Title: Proteome changes in human Jurkat T cells after 6 hours of activation [1-147 of 294]

Jurkat T-leukemia cells were activated for 6 hours and compared with unstimulated cells by label-free DIA proteomics of whole-cell lysates. T-cell activation drives calcium–NFAT and MAPK–AP-1 signalling, which switch on immediate-early transcription factors within hours.

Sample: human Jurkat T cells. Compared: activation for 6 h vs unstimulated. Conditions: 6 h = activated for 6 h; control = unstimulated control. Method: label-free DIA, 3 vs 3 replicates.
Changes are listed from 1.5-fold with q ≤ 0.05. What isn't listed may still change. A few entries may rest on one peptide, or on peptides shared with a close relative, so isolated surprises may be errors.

Of 6437 proteins compared, 238 were higher and 56 lower in “6 h” than in “control”.

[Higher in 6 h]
gene	accession	protein_name	fold	same_direction_in
ATF7	P17544	Cyclic AMP-dependent transcription factor ATF-7	5.6×	3/3
NAB2	Q15742	NGFI-A-binding protein 2	4.8×	3/3
NAB1/NAB2	Q13506	NGFI-A-binding protein 1	4.2×	3/3
SLA	Q13239	Src-like-adapter	4×	3/3
TRAV8-2/TRAV8-4	A0A0B4J237	T cell receptor alpha variable 8-2	3.8×	3/3
TRAC	P01848	T cell receptor alpha chain constant	3.4×	3/3
CENPN	Q96H22	Centromere protein N	3.4×	3/3
BACH2	Q9BYV9	Transcription regulator protein BACH2	3.4×	3/3
NFATC1/NFATC3/NFATC2	O95644	Nuclear factor of activated T-cells, cytoplasmic 1	3.4×	3/3
SARAF	Q96BY9	Store-operated calcium entry-associated regulatory factor	3.3×	3/3
H2AC4/H2AC25	P04908	Histone H2A type 1-B/E	3.2×	3/3
TRAJ3	A0A075B6Y3	T cell receptor alpha joining 3	3.2×	3/3
JUND	P17535	Transcription factor JunD	2.9×	3/3
ZBTB9	Q96C00	Zinc finger and BTB domain-containing protein 9	2.9×	3/3
IKZF3	Q9UKT9	Zinc finger protein Aiolos	2.8×	3/3
H2AC20/H2AC18	Q16777	Histone H2A type 2-C	2.7×	3/3
RLF	Q13129	Zinc finger protein Rlf	2.7×	3/3
H2BC12/H2BC12L/H2BC4/…	O60814	Histone H2B type 1-K	2.6×	3/3
LRRC57	Q8N9N7	Leucine-rich repeat-containing protein 57	2.6×	3/3
HERPUD1	Q15011	Homocysteine-responsive endoplasmic reticulum-resident ubiquitin-like domain member 1 protein	2.6×	3/3
FIP1L1	Q6UN15	Pre-mRNA 3'-end-processing factor FIP1	2.5×	3/3
MMP24OS	A0A0U1RRL7	Protein MMP24OS	2.5×	3/3
LPCAT2	Q7L5N7	Lysophosphatidylcholine acyltransferase 2	2.5×	3/3
ADNP2	Q6IQ32	Activity-dependent neuroprotector homeobox protein 2	2.5×	3/3
CCDC71L	Q8N9Z2	Coiled-coil domain-containing protein 71L	2.4×	3/3
JUNB	P17275	Transcription factor JunB	2.4×	3/3
DNAJB5	O75953	DnaJ homolog subfamily B member 5	2.3×	3/3
MYADM	Q96S97	Myeloid-associated differentiation marker	2.3×	3/3
GATA3	P23771	Trans-acting T-cell-specific transcription factor GATA-3	2.3×	3/3
HMGCR	P04035	3-hydroxy-3-methylglutaryl-coenzyme A reductase	2.3×	3/3
RSU1	Q15404	Ras suppressor protein 1	2.3×	3/3
TRBV12-4/TRBV12-3	A0A0B4J2E0	T cell receptor beta variable 12-4	2.3×	3/3
NFYA	P23511	Nuclear transcription factor Y subunit alpha	2.3×	3/3
VEZF1	Q14119	Vascular endothelial zinc finger 1	2.2×	3/3
BCOR	Q6W2J9	BCL-6 corepressor	2.2×	3/3
NIPSNAP3A	Q9UFN0	Protein NipSnap homolog 3A	2.2×	3/3
TTC13	Q8NBP0	Tetratricopeptide repeat protein 13	2.2×	3/3
TMEM258	P61165	Dolichyl-diphosphooligosaccharide--protein glycosyltransferase subunit TMEM258	2.2×	3/3
SNRPB	P14678	Small nuclear ribonucleoprotein-associated proteins B and B'	2.2×	3/3
OSTM1	Q86WC4	Osteopetrosis-associated transmembrane protein 1	2.2×	3/3
POM121C/POM121	A8CG34	Nuclear envelope pore membrane protein POM 121C	2.1×	3/3
UHRF2/UHRF1	Q96PU4	E3 ubiquitin-protein ligase UHRF2	2.1×	3/3
ANP32B	Q92688	Acidic leucine-rich nuclear phosphoprotein 32 family member B	2.1×	3/3
SDCBP	O00560	Syntenin-1	2.1×	3/3
ZNF3	P17036	Zinc finger protein 3	2.1×	3/3
NIP7	Q9Y221	60S ribosome subunit biogenesis protein NIP7 homolog	2.1×	3/3
LAT	O43561	Linker for activation of T-cells family member 1	2×	3/3
ACTBL2	Q562R1	Beta-actin-like protein 2	2×	3/3
EPC2	Q52LR7	Enhancer of polycomb homolog 2	2×	3/3
TMEM41B	Q5BJD5	Transmembrane protein 41B	2×	3/3
TRBC1	P01850	T cell receptor beta constant 1	2×	3/3
SNRPA1	P09661	U2 small nuclear ribonucleoprotein A'	2×	3/3
LRIF1	Q5T3J3	Ligand-dependent nuclear receptor-interacting factor 1	2×	3/3
PDF	Q9HBH1	Peptide deformylase, mitochondrial	2×	3/3
RBIS	Q8N0T1	Ribosomal biogenesis factor	1.9×	3/3
AHNAK	Q09666	Neuroblast differentiation-associated protein AHNAK	1.9×	3/3
PHC1	P78364	Polyhomeotic-like protein 1	1.9×	3/3
VASP	P50552	Vasodilator-stimulated phosphoprotein	1.9×	3/3
CEBPB	P17676	CCAAT/enhancer-binding protein beta	1.9×	3/3
ATF2	P15336	Cyclic AMP-dependent transcription factor ATF-2	1.9×	3/3
CENPL	Q8N0S6	Centromere protein L	1.9×	3/3
NFIL3	Q16649	Nuclear factor interleukin-3-regulated protein	1.9×	3/3
DAZAP1	Q96EP5	DAZ-associated protein 1	1.9×	3/3
PRRC1	Q96M27	Protein PRRC1	1.9×	3/3
CDCA2	Q69YH5	Cell division cycle-associated protein 2	1.9×	3/3
NOP53	Q9NZM5	Ribosome biogenesis protein NOP53	1.8×	3/3
PRKAB1	Q9Y478	5'-AMP-activated protein kinase subunit beta-1	1.8×	3/3
FBLL1/FBL	A6NHQ2	RNA 2'-O-methyltransferase FBLL1	1.8×	3/3
NUDT21	O43809	Cleavage and polyadenylation specificity factor subunit 5	1.8×	3/3
TOMM40	O96008	Mitochondrial import receptor subunit TOM40 homolog	1.8×	3/3
ZFP36L2/ZFP36L1	P47974	mRNA decay activator protein ZFP36L2	1.8×	3/3
ARHGAP11A	Q6P4F7	Rho GTPase-activating protein 11A	1.8×	3/3
POLR1H	Q9P1U0	DNA-directed RNA polymerase I subunit RPA12	1.8×	3/3
EPC1	Q9H2F5	Enhancer of polycomb homolog 1	1.8×	3/3
MCL1	Q07820	Induced myeloid leukemia cell differentiation protein Mcl-1	1.8×	3/3
CENPV	Q7Z7K6	Centromere protein V	1.8×	3/3
IBA57	Q5T440	Iron-sulfur cluster assembly factor IBA57, mitochondrial	1.8×	3/3
SCAF1	Q9H7N4	Splicing factor, arginine/serine-rich 19	1.8×	3/3
MUS81	Q96NY9	Structure-specific endonuclease subunit MUS81	1.8×	3/3
BCL11B	Q9C0K0	B-cell lymphoma/leukemia 11B	1.8×	3/3
RDH10	Q8IZV5	Retinol dehydrogenase 10	1.8×	3/3
LENG8	Q96PV6	Leukocyte receptor cluster member 8	1.8×	3/3
SLC7A6	Q92536	Y+L amino acid transporter 2	1.8×	3/3
WASH3P/WASH2P	C4AMC7	Putative WAS protein family homolog 3	1.8×	3/3
SAMD1	Q6SPF0	Sterile alpha motif domain-containing protein 1	1.8×	3/3
RAVER1	Q8IY67	Ribonucleoprotein PTB-binding 1	1.8×	3/3
PMAIP1	Q13794	Phorbol-12-myristate-13-acetate-induced protein 1	1.8×	3/3
TNFAIP3	P21580	Tumor necrosis factor alpha-induced protein 3	1.8×	3/3
NOL6	Q9H6R4	Nucleolar protein 6	1.8×	3/3

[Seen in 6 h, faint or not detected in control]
gene_name	protein_id	description	replicates_detected
NR4A1	P22736	Nuclear receptor subfamily 4immunitygroup A member 1	3/3
HSBP1	O75506	Heat shock factor-binding protein 1	3/3

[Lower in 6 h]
gene_name	protein_id	protein_name	fold	same_direction_in
TUBB6	Q9BUF5	Tubulin beta-6 chain	3.7×	3/3
HSPB2	Q16082	Heat shock protein beta-2	3.4×	2/2
URM1	Q9BTM9	Ubiquitin-related modifier 1	3.1×	3/3
C19orf12	Q9NSK7	Protein C19orf12	3×	3/3
KCTD16/KCTD8	Q68DU8	BTB/POZ domain-containing protein KCTD16	2.8×	2/2
NNMT	P40261	Nicotinamide N-methyltransferase	2.6×	3/3
CAMK1D	Q8IU85	Calcium/calmodulin-dependent protein kinase type 1D	2.5×	3/3
LAMTOR4	Q0VGL1	Ragulator complex protein LAMTOR4	2.5×	3/3
ZYG11B	Q9C0D3	Protein zyg-11 homolog B	2.4×	3/3
POTEF/POTEE	A5A3E0	POTE ankyrin domain family member F	2.4×	3/3
MDM4	O15151	Protein Mdm4	2.4×	3/3
PDCD4	Q53EL6	Programmed cell death protein 4	2.3×	3/3
CHSY1	Q86X52	Chondroitin sulfate synthase 1	2.2×	3/3
ZNF462	Q96JM2	Zinc finger protein 462	2.1×	3/3
CHN1	P15882	N-chimaerin	2×	3/3
KLHL26	Q53HC5	Kelch-like protein 26	2×	3/3
NKX3-1	Q99801	Homeobox protein Nkx-3.1	2×	3/3
MFSD1	Q9H3U5	Lysosomal dipeptide transporter MFSD1	1.9×	3/3
MALT1	Q9UDY8	Mucosa-associated lymphoid tissue lymphoma translocation protein 1	1.9×	3/3
EEF2K	O00418	Eukaryotic elongation factor 2 kinase	1.9×	3/3
COPG2/COPG1	Q9UBF2	Coatomer subunit gamma-2	1.9×	3/3
BIRC3/BIRC2	Q13489	Baculoviral IAP repeat-containing protein 3	1.8×	3/3
SIVA1	O15304	Apoptosis regulatory protein Siva	1.8×	3/3
ALKBH2	Q6NS38	DNA oxidative demethylase ALKBH2	1.8×	3/3
ZWILCH	Q9H900	Protein zwilch homolog	1.8×	3/3
PHPT1	Q9NRX4	14 kDa phosphohistidine phosphatase	1.8×	3/3
PRUNE1	Q86TP1	Exopolyphosphatase PRUNE1	1.8×	3/3
PTAR1	Q7Z6K3	Protein prenyltransferase alpha subunit repeat-containing protein 1	1.8×	3/3
DNAH8	Q96JB1	Dynein axonemal heavy chain 8	1.7×	3/3
DDX60	Q8IY21	Probable ATP-dependent RNA helicase DDX60	1.7×	3/3
KDM5C	P41229	Lysine-specific demethylase 5C	1.7×	3/3
RBM42	Q9BTD8	RNA-binding protein 42	1.7×	3/3
GOLM1	Q8NBJ4	Golgi membrane protein 1	1.7×	3/3
KDM4A	O75164	Lysine-specific demethylase 4A	1.7×	3/3
CARD11	Q9BXL7	Caspase recruitment domain-containing protein 11	1.7×	3/3
CENPK	Q9BS16	Centromere protein K	1.7×	3/3
LAIR1	Q6GTX8	Leukocyte-associated immunoglobulin-like receptor 1	1.6×	3/3
RBM41	Q96IZ5	RNA-binding protein 41	1.6×	3/3
B3GALT6	Q96L58	Beta-1,3-galactosyltransferase 6	1.6×	3/3
DLGAP4	Q9Y2H0	Disks large-associated protein 4	1.6×	3/3
GALT	P07902	Galactose-1-phosphate uridylyltransferase	1.6×	3/3
ELP5	Q8TE02	Elongator complex protein 5	1.6×	3/3
DHRS11	Q6UWP2	Dehydrogenase/reductase SDR family member 11	1.6×	2/2
KRIT1	O00522	Krev interaction trapped protein 1	1.6×	3/3
COX18	Q8N8Q8	Cytochrome c oxidase assembly protein COX18, mitochondrial	1.6×	2/2
RAB4A/RAB4B	P20338	Ras-related protein Rab-4A	1.6×	3/3
ANKRD10	Q9NXR5	Ankyrin repeat domain-containing protein 10	1.5×	3/3
SLC6A6	P31641	Sodium- and chloride-dependent taurine transporter	1.5×	3/3
CXCR4	P61073	C-X-C chemokine receptor type 4	1.5×	3/3
IFI27L2	Q9H2X8	Interferon alpha-inducible protein 27-like protein 2	1.5×	2/2
TTK	P33981	Dual specificity protein kinase TTK	1.5×	3/3
CEP350	Q5VT06	Centrosome-associated protein 350	1.5×	3/3
PIK3CG	P48736	Phosphatidylinositol 4,5-bisphosphate 3-kinase catalytic subunit gamma isoform	1.5×	3/3
GSDMD	P57764	Gasdermin-D	1.5×	3/3
CD99L2	Q8TCZ2	CD99 antigen-like protein 2	1.5×	3/3
ARPP21	Q9UBL0	cAMP-regulated phosphoprotein 21	1.5×	3/3

The increases are dominated by activation-induced transcription regulators: JunB, JunD, ATF7, NFAT family members, Aiolos (IKZF3) and BACH2, plus the EGR1 co-repressors NAB1 and NAB2. NR4A1 was detected only in activated cells. Among the decreases, PDCD4 and eEF2 kinase fall, consistent with increased translational activity after stimulation.